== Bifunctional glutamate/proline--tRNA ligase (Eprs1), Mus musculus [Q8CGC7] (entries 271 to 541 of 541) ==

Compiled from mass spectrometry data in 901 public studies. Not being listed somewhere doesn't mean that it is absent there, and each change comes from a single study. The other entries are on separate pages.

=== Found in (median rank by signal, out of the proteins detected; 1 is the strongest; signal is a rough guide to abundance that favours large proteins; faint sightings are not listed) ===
bone marrow-derived macrophages; #740 of 3600 (13 studies, middle half 300 to 880)
aortic arch; #550 of 1900 (2 studies, 160 to 940)
pelvis; #980 of 6100 (1 study)
intestinal epithelial cells; #1100 of 7300 (1 study)
midbrain; #900 of 5100 (1 study)
hepatoma cells; #1200 of 8600 (1 study)
prostate; #730 of 3100 (2 studies, 660 to 800)
monocytic MDSCs; #570 of 1900 (1 study)
medial prefrontal cortex; #660 of 2400 (1 study)
cornea; #450 of 1100 (1 study)
hippocampal CA pyramidal cell layer; #830 of 3800 (1 study)
mammary tumor cells; #710 of 2800 (2 studies, 170 to 1300)
skin; #700 of 2600 (4 studies, 510 to 960)
hippocampus; #910 of 4200 (43 studies, middle half 510 to 1300)
peritoneal macrophages; #1200 of 6800 (1 study)
olfactory bulb; #840 of 3600 (3 studies, 810 to 1500)
sciatic nerve; #1000 of 5500 (6 studies, 210 to 1800)
kidney (Mus musculus with Mouse kidney parvovirus); #650 of 2100 (1 study)
subcutaneous white adipose tissue; #1100 of 6100 (3 studies, 990 to 1100)
glomerulus; #930 of 4200 (5 studies, 560 to 1500)
cardiomyocytes; #610 of 1800 (3 studies, 210 to 680)
skeletal muscle fibers; #550 of 1500 (3 studies, 350 to 680)
calvaria; #990 of 4600 (1 study)
colon tuft cells; #420 of 830 (1 study)
marginal zone B cells; #1000 of 4900 (1 study)
splenic marginal zone B cells; #1000 of 4900 (1 study)
oocytes and preimplantation embryos; #760 of 2600 (1 study)
dendritic cells; #350 of 560 (1 study)
periodontal ligament; #330 of 500 (1 study)
subcutaneous adipose tissue; #1200 of 6200 (2 studies, 900 to 1500)
aortic root; #750 of 2400 (1 study)
kidney tubules; #1200 of 6100 (2 studies)
intestinal smooth muscle; #480 of 960 (1 study)
aorta; #920 of 3600 (5 studies, 530 to 1200)
small intestine epithelium; #1000 of 4200 (2 studies, 890 to 1100)
dentate gyrus granule cell layer; #960 of 3700 (1 study)
inhibitory forebrain neurons; #980 of 3800 (1 study)
microglia; #1200 of 5600 (10 studies, middle half 910 to 1700)
bone marrow-derived macrophages (Mus musculus with Mycobacterium avium); #760 of 2100 (1 study)
brown adipose tissue; #1100 of 4300 (11 studies, middle half 610 to 1300)
cortical GFP-negative cells; #1100 of 3900 (2 studies, 1000 to 1100)
visceral adipose tissue; #1300 of 6300 (2 studies, 830 to 1900)
kidney glomerulus; #1600 of 8800 (1 study)
adipose tissue; #1400 of 6500 (1 study)
cerebellum; #1000 of 3600 (11 studies, middle half 840 to 1400)
brainstem; #1200 of 5000 (2 studies, 840 to 1600)
blood plasma; #680 of 1400 (2 studies, 240 to 1100)
brain endothelial cells; #1200 of 4300 (5 studies, 570 to 1600)
dentate gyrus; #1100 of 3800 (2 studies, 960 to 1300)
hypothalamus; #1300 of 5000 (8 studies, middle half 1100 to 1600)
cortex; #1100 of 3400 (4 studies, 740 to 2800)
trachea; #660 of 1300 (1 study)
spinal cord; #1100 of 3300 (5 studies, 830 to 1500)
Hoxb8-derived neutrophils; #1200 of 3900 (1 study)
corpus callosum; #1300 of 5100 (2 studies, 1000 to 1700)
kidney cortex; #790 of 1700 (2 studies, 640 to 930)
frontal cortex; #1400 of 5400 (2 studies, 1300 to 1500)
Purkinje cells; #980 of 2600 (1 study)
blood myeloid cells; #1500 of 6000 (1 study)
ileum (Mus musculus with Schistosoma mansoni); #670 of 1100 (1 study)
heart infarct border zone; #1100 of 2900 (1 study)
ear dermis; #940 of 2000 (1 study)
primary hepatocytes; #1500 of 4900 (2 studies, 1000 to 2000)
circle of Willis; #1400 of 4000 (1 study)
nucleus accumbens; #940 of 1900 (3 studies, 930 to 1200)
hematopoietic stem cells; #850 of 1500 (3 studies, 210 to 880)
synovial fluid; #970 of 2000 (1 study)
cerebrospinal fluid; #1200 of 2800 (1 study)
back skin dermis; #1000 of 1900 (1 study)
cochlea; #850 of 1300 (1 study)
saliva; #1300 of 2700 (1 study)
cecal submucosal edema; #1200 of 2100 (1 study)
superior mesenteric artery; #1300 of 2400 (1 study)
splenic red pulp macrophages; #2100 of 6400 (1 study)
mammary xenograft tumor (Homo sapiens with Mus musculus); #2400 of 8100 (1 study)
pancreatic ductal adenocarcinoma xenograft (Homo sapiens with Mus musculus); #1600 of 2800 (1 study)
peripheral nerve; #1700 of 2900 (1 study)
motor cortex; #1400 of 2100 (1 study)
hippocampal graft (Homo sapiens with Mus musculus); #3400 of 7600 (1 study)
liver-recruited macrophages; #2700 of 4600 (1 study)

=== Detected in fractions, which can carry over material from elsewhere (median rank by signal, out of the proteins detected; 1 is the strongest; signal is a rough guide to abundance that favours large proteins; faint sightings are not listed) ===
primary myoblasts, cytoplasm; #34 of 3800 (1 study)
embryonic stem cells, ribosome pellet; #17 of 730 (1 study)
gastrocnemius muscle, soluble fraction; #66 of 4300 (1 study)
skeletal muscle, cytosol; #43 of 1500 (1 study)
J774 macrophages, light membranes; #63 of 3100 (1 study)
liver, post-nuclear supernatant; #73 of 3800 (1 study)
brain endothelial cells, extracellular vesicles; #88 of 4900 (1 study)
tail tendon, soluble fraction; #68 of 2600 (1 study)
RAW264.7 osteoclast-like cells, extracellular vesicles; #38 of 610 (1 study)
neocortex, 80S ribosomes; #79 of 2200 (1 study)
macrophages, ribosomes; #64 of 1400 (1 study)
embryonic stem cells, ribosome-associated proteins; #47 of 730 (1 study)
embryonic stem cells, cytosol; #110 of 3300 (1 study)
embryonic fibroblasts, cytoplasm; #86 of 2000 (1 study)
embryonic fibroblasts, membranes; #120 of 3700 (1 study)
dermal microvascular endothelial cells, extracellular vesicles; #130 of 3300 (1 study)
SCLC cells, extracellular vesicles; #110 of 2300 (1 study)
4T1 cells, extracellular vesicles; #79 of 1100 (1 study)
embryonic fibroblasts, chromatin gradient fraction 2; #110 of 1900 (1 study)
pancreas, soluble fraction; #170 of 4000 (1 study)
retina outer nuclear layer, outer nuclear layer; #160 of 3200 (1 study)
neocortex, polysomes; #130 of 2000 (1 study)
retina photoreceptor segments, photoreceptor segments; #170 of 3000 (1 study)
heart left ventricle, soluble fraction; #200 of 3800 (1 study)
embryonic stem cells, mitotic chromosomes; #190 of 3100 (1 study)
testis, 80S ribosomes; #130 of 1400 (1 study)
Engelbreth-Holm-Swarm sarcoma, extracellular matrix; #160 of 1600 (1 study)
hepatic stellate cells, cytosol; #230 of 3100 (1 study)
C2C12 cells, cytoplasm; #350 of 6900 (1 study)
tail tendon, high salt/SDS extract; #140 of 1100 (1 study)
pancreatic cancer cells, cell surface; #100 of 590 (1 study)
liver, cytoplasm; #360 of 6600 (1 study)
small intestinal epithelial cells, cytosol; #320 of 4900 (1 study)
epiblast stem cells, chromatin; #290 of 4000 (1 study)
intestinal organoids, mitochondria; #240 of 2700 (1 study)
mesothelial cells, cytosol; #310 of 4200 (1 study)
heart, decellularized extracellular matrix; #250 of 2600 (1 study)
TKE2 cells, extracellular vesicles; #170 of 1200 (1 study)
embryonic tissues, ribosomes; #130 of 570 (1 study)
embryonic stem cells, nuclear extract; #280 of 2700 (1 study)
pancreatic cancer cells, culture medium; #290 of 2800 (1 study)
retina, membranes; #370 of 4200 (1 study)
small intestine, extracellular vesicles; #170 of 900 (1 study)
skeletal muscle, soluble fraction; #330 of 3100 (1 study)
splenic dendritic cells, intracellular compartment; #240 of 1500 (1 study)
bone marrow, cytoplasm; #530 of 7300 (1 study)
iKras PDAC cells, OOPS organic phase; #320 of 2600 (1 study)
cytotoxic T cells, culture medium; #200 of 1000 (1 study)
MIN6 cells, extracellular vesicles; #210 of 1100 (1 study)
blood plasma, extracellular vesicles; #250 of 1500 (1 study)
brain, membranes; #430 of 4300 (2 studies, 340 to 530)
cytotoxic T cells, extracellular vesicles; #270 of 1500 (1 study)
cancer-associated fibroblasts, culture medium; #400 of 3400 (1 study)
pancreatic cancer cell lines, culture medium; #180 of 650 (1 study)
cerebral cortex, synaptoneurosomes; #670 of 8600 (1 study)
Neuro-2a cells, soluble fraction; #260 of 1300 (1 study)
primary hepatocytes, insoluble fraction; #350 of 2200 (1 study)
bone marrow c-Kit+ cells, culture medium; #240 of 1000 (1 study)
induced regulatory T cells, cell surface; #360 of 2400 (1 study)
cortical neurons, membranes; #340 of 1900 (1 study)
stem cells, chromatin; #500 of 4300 (1 study)
leptotene/zygotene spermatocytes, chromatin; #320 of 1700 (1 study)
E0771 LM2 cells, plasma membrane; #460 of 3300 (1 study)
heart, membranes; #500 of 3800 (2 studies, 320 to 680)
C2C12 myotubes, culture medium; #280 of 1200 (1 study)
brain, extracellular vesicles; #260 of 870 (1 study)
skeletal muscle, insoluble fraction; #380 of 1800 (1 study)
spleen, integral membranes; #430 of 2200 (1 study)
brain endothelial cells, culture medium; #420 of 2000 (1 study)
8661 pancreatic cancer cells, culture medium; #490 of 2600 (1 study)
frontal cortex, synaptosomes; #540 of 3000 (1 study)
cortical cultures, culture medium; #520 of 2500 (1 study)
cortical cultures, culture medium (Mus musculus with Human alphaherpesvirus 1); #530 of 2600 (1 study)
bone marrow neutrophils, neutrophil extracellular traps; #720 of 4600 (1 study)
liver, extracellular vesicles; #390 of 1400 (1 study)
liver, extracellular matrix; #580 of 2800 (1 study)
cortical neuron soma, soma; #830 of 5800 (1 study)
lung, extracellular vesicles; #660 of 3600 (1 study)
striatum, synaptosomes; #980 of 7800 (1 study)
early differentiated embryonic stem cells, chromatin; #730 of 4200 (1 study)
reprogrammed hepatocytes, culture medium; #460 of 1700 (1 study)
9091 pancreatic cancer cells, culture medium; #590 of 2700 (1 study)
mesothelial cells, membranes; #880 of 6000 (1 study)
hippocampus, cytosol; #1000 of 7800 (1 study)
iKras PDAC cells, RNA-bound proteins (OOPS interface); #550 of 2200 (1 study)
cerebral cortex, cytosol; #1100 of 8200 (1 study)
MC3T3-E1 cells, matrix vesicles; #480 of 1600 (1 study)
small intestinal epithelial cells, membranes; #970 of 6400 (1 study)
liver, membranes; #730 of 3500 (1 study)
spinal cord, insoluble fraction; #770 of 3800 (1 study)
embryonic stem cells, nucleus; #920 of 5400 (2 studies, 150 to 1700)
gonadal white adipocytes, culture medium; #1100 of 6900 (1 study)
brown adipose tissue, mitochondria; #840 of 4300 (1 study)
brain, pericentric heterochromatin; #690 of 2800 (1 study)
T-cell blasts, T-cell immunological synaptosomes; #750 of 3300 (1 study)
bone marrow neutrophils, neutrophil extracellular traps (Mus musculus with SFTS virus); #850 of 4200 (1 study)
liver, nuclear extract; #1100 of 6500 (1 study)
C2C12 cells, nucleus; #1100 of 5800 (1 study)
embryonic stem cells, chromatin; #1100 of 5700 (2 studies, 780 to 1500)
GT1-7 cells, light organelle pellet; #890 of 3500 (1 study)
T-cell blasts, exosomes; #840 of 3100 (1 study)
brain, nucleus; #830 of 3100 (1 study)
RAW264.7 cells, phagosomes; #800 of 2800 (1 study)
hepatic stellate cells, membranes; #950 of 3900 (1 study)
hippocampus, synaptic membranes; #840 of 2900 (1 study)
primary hepatocytes, culture medium; #850 of 2900 (1 study)
astrocytes, culture medium; #970 of 3400 (1 study)
cerebral cortex, synaptosomes; #1400 of 6400 (2 studies, 500 to 2300)
hippocampus, synaptosomes; #1400 of 6400 (2 studies, 540 to 2400)
inferior colliculus, synaptosome-enriched P2 fraction; #1300 of 4700 (1 study)
brain microvessels, microvascular fragments; #1800 of 9100 (1 study)
lung, nuclear extract; #1700 of 7400 (1 study)
brain and spinal cord, myelin; #1300 of 4400 (1 study)
pluripotent stem cells, chromatin; #1500 of 5600 (1 study)
bone marrow, membranes; #2400 of 8500 (1 study)

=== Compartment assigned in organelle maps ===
cytoplasm; liver

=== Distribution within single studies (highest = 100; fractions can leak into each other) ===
skeletal muscle 100, liver 71, spleen 63, lung 59, down to heart 41
liver 100, kidney 46, brain 37
intestinal crypt (Paneth cell-enriched) 100, intestinal villus 53, intestinal smooth muscle 42
thymus 100, spleen 60, kidney 5, lung 4
BV-2 cells 100, cultured microglia 54, microglia 30
liver 100, kidney 56, brain 44
bone marrow 100, spleen 86, large intestine 67, stomach 67, down to heart 35
dorsal root ganglion 100, paw skin 38, dorsal spinal cord 37, sciatic nerve 22
fractions of neural stem cells: cytosol 100, whole 53, nucleus 17
fractions of 4T1 cells: large extracellular vesicles 100, small extracellular vesicles 89, 2800 g pellet 80, blebbisomes 34, down to motile vesicles 8

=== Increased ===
angiotensin II infusion vs saline — aorta segments of adult male Ldlr-/- mice — 1.8-fold (n=48)
LPS + IL-4 stimulation vs naive — primary B cells from mouse lymph nodes, activated in culture — 2.5-fold (n=3)
activated vs naive — primary B cells from mouse lymph nodes — 3-fold (n=3)
LPS and IL-4 (24 h) vs naive — CD19+ B cells sorted from lymph nodes of adult C57BL/6 mice — 2.1-fold (n=3)
TLR9 ligand added vs none, in wild-type B cells stimulated with anti-IgM and anti-CD40 — splenic CD23+ B cells from mice, purified and stimulated in vitro — 1.4-fold (n=4)
TLR9 ligand added vs none, in Rock1 knockout B cells stimulated with anti-IgM and anti-CD40 — splenic CD23+ B cells from mice, purified and stimulated in vitro — 1.4-fold (n=4)
anti-CD40 + IL-4 (40 h) vs naive — B cells purified from lymph nodes of adult C57BL/6 mice — 2.1-fold (n=3)
anti-IgM (40 h) vs naive — B cells purified from lymph nodes of adult C57BL/6 mice — 2.1-fold (n=3)
anti-IgM + anti-CD40 (40 h) vs naive — B cells purified from lymph nodes of adult C57BL/6 mice — 2.4-fold (n=3)
anti-IgM + anti-CD40 + IL-4 (40 h) vs naive — B cells purified from lymph nodes of adult C57BL/6 mice — 3.1-fold (n=3)
anti-IgM + IL-4 (40 h) vs naive — B cells purified from lymph nodes of adult C57BL/6 mice — 2.9-fold (n=3)
24 h anti-CD3/CD28 activation vs resting, wild type — naive CD4 T cells sorted from lymph nodes of mice — 1.5-fold (n=3)
CD3/CD28 stimulation for 48 h vs not stimulated, Foxk1 knockout — CD8+ T cells from wild-type mice — 1.9-fold (n=4)
day 3 vs day 0 of reprogramming, CYLD-deficient — mouse embryonic fibroblasts and early iPSC colonies during reprogramming with Yamanaka factors — 1.5-fold (n=3)
heterozygous Chchd10 mutant knock-in vs wild type — heart tissue of mice — 1.5-fold (n=4)
cardiac-specific Cox10 knockout vs wild type — heart of young mice — 1.4-fold (n=5)
24 h activation with anti-CD3/CD28 vs resting, young mice — naive CD4+ T cells purified from spleens of mice — 1.8-fold (n=3)
24 h 2D culture of primary hepatocytes vs whole liver — primary hepatocytes isolated from liver of adult male C57BL/6NTac mice and 2D-cultured vs liver of adult male C57BL/6NTac mice — 1.7-fold (n=8)

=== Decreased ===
low-quality vs standard-quality feeder layer, medium at 6 h — conditioned medium of lethally irradiated mouse 3T3-J2 fibroblast feeder cells — 5.4-fold (n=3)
low-quality vs standard-quality feeder layer, medium at 16 h — conditioned medium of lethally irradiated mouse 3T3-J2 fibroblast feeder cells — 4.6-fold (n=3)
insulin glargine vs vehicle, in Atm knockout — cerebellum of adult mice — 1.5-fold (n=3)
COX10 knockout vs wild type — gastrocnemius muscle of adult male mice — 1.9-fold (n=3)
day 4 neutrophils vs day 0 progenitors, control cells — neutrophils differentiated from mouse Hoxb8 cells for 4 days vs mouse Hoxb8 cell-derived progenitors, before differentiation — 1.6-fold (n=3)
differentiated enterocyte-like state (Wnt inhibition with IWP-2) vs crypt-like state (Wnt stimulation with CHIR99021) — culture medium of mini-gut organoids grown from mouse Lgr5+ intestinal stem cells — 1.6-fold (n=2)
day 21 vs day 7 of osteogenic differentiation — matrix vesicles isolated from extracellular matrix of MC3T3-E1 mouse osteoblast cultures — 1.5-fold (n=3)
p300/CBP double knockout (day 5) vs wild type — tibialis anterior skeletal muscle of adult mice — 1.4-fold (n=3)
C26 cancer cachexia vs saline-injected control — myofibrillar fraction of gastrocnemius muscle of male CD2F1 mice — 1.5-fold (n=6)
CAG-TFAM overexpression vs control — skeletal muscle of C57BL/6N mice — 2-fold (n=4)
oim/oim vs wild type, C57BL/6J background — tail tendon of 18-week-old female C57BL/6J mice, high-salt and SDS extract fraction — 2.7-fold (n=3)

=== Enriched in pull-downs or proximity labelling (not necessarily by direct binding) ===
TurboID-expressing cells vs untransduced cells, both with biotin and PBS — streptavidin pull-downs of biotinylated proteins from BV-2 mouse microglia expressing TurboID alone vs streptavidin pull-downs of biotinylated proteins from untransduced BV-2 mouse microglia — 12-fold (n=3)
anti-TPR IP vs control rabbit serum IP — immunoprecipitates from wild-type E16.5 foetal testes of mice — 2.9-fold (n=3)
GFP-N-WASP pull-down vs GFP alone, both stimulated with LPA for 15 min — GFP-Trap pull-downs from N-WASP CRISPR knockout mouse KPC pancreatic cancer cells stably expressing GFP or GFP-N-WASP — 2.4-fold (n=3)
Biotin-pd7SK pull-down vs scrambled Biotin-scr control — streptavidin pull-downs with biotinylated RNA oligonucleotides from lysate of mouse NSC-34 cells — 300-fold (n=3)
titin-BioID knock-in vs wild type — streptavidin pull-downs from quadriceps muscle of adult mice — 6.7-fold (n=3)
R3 peptide pull-down vs A3 control peptide pull-down — pull-downs with biotinylated peptides from sciatic nerve axoplasm of mice — 22-fold (n=3)
R4 peptide pull-down vs N4 control peptide pull-down — pull-downs with biotinylated peptides from sciatic nerve axoplasm of mice — 31-fold (n=3)
B2 SINE 5' fragment RNA pull-down vs biotin-only pull-down — sciatic nerve axoplasm of mice, pulled down with biotinylated RNA — 5.6-fold (n=3)
B2 SINE 3' fragment RNA pull-down vs biotin-only pull-down — sciatic nerve axoplasm of mice, pulled down with biotinylated RNA — 4.5-fold (n=3)

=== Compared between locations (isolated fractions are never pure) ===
MoVes vs small EVs — extracellular vesicles from mouse 4T1 breast cancer cells — 10-fold lower (n=3)
MoVes vs large EVs — extracellular vesicles from mouse 4T1 breast cancer cells — 15-fold lower (n=3)
dorsal spinal cord vs dorsal root ganglia — Mus musculus — 2.6-fold lower (n=6)
heart vs skeletal muscle — Mus musculus — 2.3-fold lower (n=4)
crypt region (Paneth cell-enriched) vs villi — laser-capture microdissected regions of mouse small intestine — 1.9-fold higher (n=3)
crypt region (Paneth cell-enriched) vs smooth muscle — laser-capture microdissected regions of mouse small intestine — 2.5-fold higher (n=3)
villi vs crypts, both pair-fed — Mus musculus — 1.7-fold lower (n=7)
kidney vs liver, ZT4 — Mus musculus nuclear extract — 2.9-fold lower (n=3)
kidney vs liver, ZT7 — Mus musculus nuclear extract — 2.1-fold lower (n=3)
liver vs kidney — Mus musculus — 1.4-fold higher (n=4)
liver vs brain — Mus musculus — 2.7-fold higher (n=2)
liver vs brain — Mus musculus — 2.3-fold higher (n=2)
lung vs liver, ZT7 — Mus musculus nuclear extract — 2.2-fold lower (n=3)
nucleus vs whole cell input — mouse neural stem cells — 3-fold lower (n=4)
nucleus vs cytosol — mouse neural stem cells — 5.8-fold lower (n=4)
podocytes vs endothelial cells — Mus musculus — 1.5-fold higher (n=5)
type IIb vs type I fibers — myosin-heavy-chain-immunolabeled, laser-microdissected skeletal muscle fibers from soleus and tibialis anterior of wild-type mice — 1.7-fold higher (n=15)
type IIx vs type IIb fibers — myosin-heavy-chain-immunolabeled, laser-microdissected skeletal muscle fibers from soleus and tibialis anterior of wild-type mice — 1.6-fold lower (n=13)
epithelial cell-enriched fraction vs whole jejunum tissue — Mus musculus — 1.5-fold lower (n=9)
TIS vs parental cell lysate — Mus musculus T-cell blasts — 3.7-fold lower (n=3)
exosomes vs parental cell lysate — Mus musculus T-cell blasts — 3.3-fold lower (n=3)
exosomes vs parental cell lysate — Mus musculus T-cell blasts — 1.6-fold lower (n=3)
tendon vs muscle-tendon junction — soleus muscle of mice, dissected into parts — 2-fold lower (n=4)

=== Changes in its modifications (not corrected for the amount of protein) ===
S1350 phosphorylation (Q8CGC7): HBSS starvation (1 h) vs fed DMEM, in ULK1-re-expressing cells — ULK1/ULK2 double knockout mouse embryonic fibroblasts — 1.6-fold higher (n=5)
S434 phosphorylation (Q8CGC7): EPO vs untreated, wild-type JAK2 — mouse Ba/F3 pro-B cells expressing JAK2 — 1.8-fold higher (n=4)
S434 phosphorylation (Q8CGC7): quizartinib (24 h) vs untreated — mouse Ba/F3 cells expressing FLT3-ITD with the insertion in the juxtamembrane domain — 1.6-fold higher (n=4)
T946 phosphorylation (Q8CGC7): pilocarpine-induced status epilepticus vs mock treatment, both 4 h after, diazepam given to both — hippocampus of adult male C57BL/6N mice — 2.7-fold higher (n=4)